Septin-6 (Septin6), Mus musculus [Q9R1T4] (entries 1 to 171 of 342)

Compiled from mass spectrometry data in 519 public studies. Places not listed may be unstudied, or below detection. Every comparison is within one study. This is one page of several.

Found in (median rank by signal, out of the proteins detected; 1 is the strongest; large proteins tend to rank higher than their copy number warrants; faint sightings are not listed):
* activated splenocytes [no. 140 of 5000 (1 study)]
* thalamus [no. 230 of 5200 (2 studies, 120 to 330)]
* midbrain [no. 270 of 5100 (1 study)]
* spleen T cells [no. 230 of 3300 (1 study)]
* ventral tegmental area [no. 240 of 3200 (1 study)]
* medial prefrontal cortex [no. 210 of 2400 (1 study)]
* dentate gyrus [no. 320 of 4700 (1 study)]
* frontal cortex [no. 300 of 4200 (3 studies, 200 to 960)]
* splenic CD4+ T cells [no. 190 of 1700 (1 study)]
* caudate putamen [no. 180 of 1500 (1 study)]
* brainstem [no. 340 of 5000 (2 studies, 210 to 460)]
* hypothalamus [no. 300 of 3900 (9 studies, middle half 280 to 440)]
* medial forebrain bundle [no. 190 of 1500 (1 study)]
* corpus callosum [no. 370 of 5100 (2 studies, 180 to 560)]
* thymus [no. 470 of 7800 (3 studies, 460 to 1100)]
* colon (Mus musculus with Citrobacter rodentium) [no. 370 of 4700 (1 study)]
* nucleus accumbens [no. 230 of 1700 (4 studies, 190 to 570)]
* cultured hippocampal neurons [no. 380 of 4400 (1 study)]
* lymph node T cells [no. 470 of 7000 (1 study)]
* ventral mesencephalon [no. 230 of 1500 (1 study)]
* T cells [no. 460 of 5100 (4 studies, 400 to 1300)]
* CD4+ T cells [no. 510 of 6100 (9 studies, middle half 410 to 800)]
* striatum [no. 450 of 4700 (11 studies, middle half 290 to 490)]
* cortex [no. 340 of 2500 (5 studies, 92 to 960)]
* brain [no. 490 of 4700 (46 studies, middle half 320 to 850)]
* motor cortex [no. 330 of 2100 (1 study)]
* spinal cord macrophages [no. 680 of 8400 (1 study)]
* bone marrow pro/pre-B cells [no. 480 of 4200 (1 study)]
* cerebral cortex [no. 500 of 4400 (16 studies, middle half 290 to 810)]
* hippocampus [no. 490 of 4100 (47 studies, middle half 370 to 730)]
* prefrontal cortex [no. 600 of 5600 (4 studies, 110 to 1500)]
* marginal zone B cells [no. 580 of 4900 (1 study)]
* splenic marginal zone B cells [no. 580 of 4900 (1 study)]
* CD8+ T cells [no. 670 of 6500 (15 studies, middle half 500 to 920)]
* activated T cells [no. 400 of 2300 (1 study)]
* nucleus pulposus [no. 560 of 4300 (1 study)]
* naive CD8+ T cells [no. 600 of 4700 (2 studies, 400 to 800)]
* mixed forebrain culture [no. 510 of 3300 (1 study)]
* preMegE bone marrow progenitors [no. 590 of 4200 (1 study)]
* activated B cells [no. 830 of 7800 (2 studies, 750 to 910)]
* hippocampal neurons [no. 810 of 7300 (2 studies, 650 to 970)]
* primary neurons [no. 670 of 5000 (2 studies, 420 to 930)]
* spinal cord [no. 560 of 3300 (5 studies, 420 to 870)]
* hematopoietic progenitor cells [no. 890 of 6600 (1 study)]
* blood myeloid cells [no. 870 of 6000 (1 study)]
* spleen B cells [no. 870 of 5900 (2 studies, 620 to 1100)]
* cerebral microvessels [no. 560 of 2300 (1 study)]
* naive CD4+ T cells [no. 700 of 3500 (4 studies, 280 to 1200)]
* fetal liver HSPCs [no. 740 of 3800 (1 study)]
* cerebellum [no. 710 of 3500 (12 studies, middle half 600 to 1300)]
* neural retina [no. 970 of 6200 (2 studies, 820 to 1100)]
* lung neutrophils [no. 780 of 4000 (2 studies, 660 to 900)]
* sublingual gland [no. 770 of 3900 (1 study)]
* γδT17 cells [no. 980 of 6100 (1 study)]
* blood progenitor cells [no. 1100 of 8300 (1 study)]
* natural killer cells [no. 860 of 4600 (2 studies, 360 to 1400)]
* MutuDC cells [no. 1000 of 6400 (1 study)]
* spleen [no. 1000 of 6300 (12 studies, middle half 700 to 1800)]
* pre-B cells [no. 730 of 3000 (2 studies, 540 to 920)]
* cytotoxic T cells [no. 1100 of 6600 (5 studies, 600 to 1300)]
* T-cell blasts [no. 870 of 4100 (1 study)]
* Purkinje cells [no. 700 of 2600 (1 study)]
* peritoneal exudate cells [no. 970 of 4700 (1 study)]
* astrocytes [no. 1100 of 6200 (1 study)]
* preCFU-E bone marrow progenitors [no. 970 of 4400 (1 study)]
* retina [no. 980 of 4400 (13 studies, middle half 900 to 1100)]
* hematopoietic stem cells [no. 580 of 1500 (3 studies, 290 to 3600)]
* dentate gyrus granule cell layer [no. 910 of 3700 (1 study)]
* cortical GFP-negative cells [no. 1000 of 4700 (1 study)]
* circle of Willis [no. 980 of 4000 (1 study)]
* bone marrow [no. 1300 of 6200 (3 studies, 1100 to 2100)]
* submandibular gland [no. 1000 of 3900 (1 study)]
* hippocampal CA pyramidal cell layer [no. 990 of 3800 (1 study)]
* bone marrow stromal cells [no. 470 of 800 (1 study)]
* Ba/F3 cells [no. 1200 of 4900 (3 studies, 720 to 1500)]
* dorsal root ganglion [no. 1500 of 7900 (3 studies, 1100 to 2800)]
* forebrain [no. 1100 of 4700 (2 studies, 250 to 2100)]
* thoracic aorta [no. 1500 of 7900 (1 study)]
* peripheral nerve [no. 920 of 2900 (1 study)]
* induced regulatory T cells [no. 1100 of 3800 (1 study)]
* lineage-negative bone marrow cells [no. 1100 of 4000 (1 study)]
* cortical neurons [no. 1300 of 4900 (9 studies, middle half 870 to 1800)]
* Th2 cells [no. 1500 of 7200 (2 studies, 1400 to 1700)]
* lung adenocarcinoma cells [no. 1400 of 5500 (1 study)]
* olfactory bulb [no. 1100 of 3600 (3 studies, 660 to 1500)]
* large intestine [no. 1600 of 7300 (1 study)]
* gastric epithelial cells [no. 1200 of 4400 (1 study)]
* pancreatic cancer organoids [no. 1400 of 5100 (1 study)]
* B cells [no. 1500 of 6000 (3 studies, 890 to 1800)]
* stomach [no. 1700 of 7700 (3 studies, 1400 to 3700)]
* cortical neurons (Mus musculus with West Nile virus) [no. 1400 of 4800 (1 study)]
* superior mesenteric artery [no. 990 of 2400 (1 study)]
* Hoxb8 progenitor cells [no. 1400 of 4800 (1 study)]
* BMA3.1A7 cells [no. 1600 of 5500 (1 study)]
* aortic root [no. 1100 of 2400 (1 study)]
* aorta [no. 1200 of 2800 (4 studies, 590 to 1900)]
* bone marrow neutrophils [no. 1400 of 4000 (3 studies, 870 to 1500)]
* kidney tubules [no. 1800 of 6600 (1 study)]
* Hoxb8-derived neutrophils [no. 1400 of 3900 (1 study)]
* cardiac outflow tract [no. 1900 of 6200 (1 study)]
* cortico-hippocampal neurons [no. 1500 of 3800 (1 study)]
* AML cells [no. 1800 of 5600 (1 study)]
* neuroblastoma tumor [no. 2200 of 8200 (2 studies, 1400 to 3000)]
* inhibitory forebrain neurons [no. 1500 of 3800 (1 study)]
* neural stem cells [no. 1600 of 4000 (3 studies, 1500 to 1800)]
* LSK hematopoietic stem and progenitor cells [no. 980 of 1500 (1 study)]
* mammary tumor cells [no. 1300 of 2700 (1 study)]
* bone marrow monocytes [no. 1700 of 4100 (1 study)]
* Hoxb8-FL cells [no. 1400 of 2600 (1 study)]
* embryonic cerebral cortex [no. 2100 of 6200 (2 studies, 1800 to 2500)]
* brown adipose tissue [no. 2100 of 6100 (3 studies, 2000 to 4400)]
* sciatic nerve [no. 2000 of 5500 (6 studies, 1000 to 2800)]
* cortical cultures [no. 1800 of 4200 (1 study)]
* granulosa cells [no. 1600 of 3200 (1 study)]
* Neuro-2a cells [no. 2400 of 6900 (3 studies, 1300 to 2400)]
* peritoneal mast cells [no. 2000 of 4700 (1 study)]
* subcutaneous white adipose tissue [no. 2400 of 7100 (2 studies, 1300 to 3600)]
* cecum [no. 1900 of 4200 (1 study)]
* splenic red pulp macrophages [no. 2400 of 6400 (1 study)]
* neural progenitor cells [no. 2000 of 4600 (2 studies, 1000 to 3000)]
* leukemia stem cells [no. 2300 of 6100 (2 studies, 1900 to 2800)]
* podocytes [no. 1800 of 3500 (1 study)]
* bone marrow-derived dendritic cells [no. 1700 of 3200 (1 study)]
* kidney abscess (Mus musculus with Staphylococcus aureus) [no. 1400 of 2100 (1 study)]
* GT1-7 cells [no. 1900 of 3700 (1 study)]
* epididymal white adipose tissue [no. 2500 of 6700 (2 studies, 1300 to 3800)]
* Hoxb8-derived macrophages [no. 2200 of 5100 (2 studies, 2000 to 2400)]
* LM3 cells [no. 2400 of 5800 (1 study)]
* tendon [no. 1500 of 2300 (1 study)]
* small intestine [no. 2400 of 6000 (2 studies, 2400 to 2500)]
* cortical thymic epithelial cells [no. 1700 of 2900 (1 study)]
* pancreas [no. 2700 of 7400 (2 studies, 1300 to 4200)]
* full-grown oocytes [no. 1900 of 3400 (1 study)]
* mesangial cells [no. 2000 of 3500 (1 study)]
* head [no. 2500 of 5800 (1 study)]
* Th17 cells [no. 2300 of 4600 (2 studies, 850 to 3700)]
* heart [no. 2300 of 4900 (5 studies, 420 to 3000)]
* visceral adipose tissue [no. 2700 of 6300 (2 studies, 1700 to 3600)]
* glomeruli [no. 3300 of 9700 (1 study)]
* spinal cord neural stem cells [no. 2500 of 5400 (1 study)]
* hippocampal graft (Homo sapiens with Mus musculus) [no. 2900 of 7600 (1 study)]
* BV-2 cells [no. 2600 of 6100 (4 studies, 1400 to 3800)]
* cortical cultures (Mus musculus with Human alphaherpesvirus 1) [no. 2200 of 4100 (1 study)]
* skin [no. 1700 of 2600 (3 studies, 830 to 5600)]
* 3T3-L1 adipocytes [no. 1900 of 3000 (1 study)]
* colon [no. 2100 of 3700 (8 studies, middle half 1800 to 2200)]
* retinal progenitor cells [no. 2400 of 4700 (1 study)]
* posterior presomitic mesoderm [no. 3000 of 7400 (1 study)]
* embryo [no. 2600 of 5700 (1 study)]
* tenocytes [no. 2800 of 6200 (1 study)]
* microglia [no. 2800 of 6300 (7 studies, 1100 to 4500)]
* neocortex [no. 2500 of 5100 (1 study)]
* AML12 cells [no. 2200 of 4100 (3 studies, 1500 to 4400)]
* intestine [no. 2800 of 6200 (2 studies, 2700 to 2900)]
* embryo head [no. 3000 of 7400 (1 study)]
* subcutaneous adipose tissue [no. 2800 of 6200 (2 studies, 1700 to 4000)]
* anterior presomitic mesoderm [no. 3200 of 7500 (1 study)]
* lung [no. 2900 of 6000 (14 studies, middle half 2200 to 3400)]
* bone marrow-derived macrophages [no. 2900 of 6200 (7 studies, 1800 to 3700)]
* preosteoclasts [no. 2800 of 5600 (1 study)]
* macrophages [no. 2700 of 5500 (2 studies, 1800 to 3700)]
* NIH-3T3 cells [no. 2800 of 5700 (3 studies, 1600 to 3700)]
* J774A.1 cells [no. 2900 of 5900 (1 study)]
* somites [no. 3300 of 7500 (1 study)]
* blood basophils [no. 2300 of 3700 (1 study)]
* kidney [no. 3100 of 6700 (11 studies, middle half 2700 to 3900)]
* colon epithelial cells [no. 2600 of 4700 (1 study)]
* forearm bone [no. 3000 of 6400 (1 study)]
* brain endothelial cells [no. 2800 of 5500 (3 studies, 2500 to 3200)]
* hepatocytes [no. 3400 of 7700 (2 studies, 2000 to 4800)]
* heart left ventricle [no. 2400 of 4000 (2 studies, 1400 to 3500)]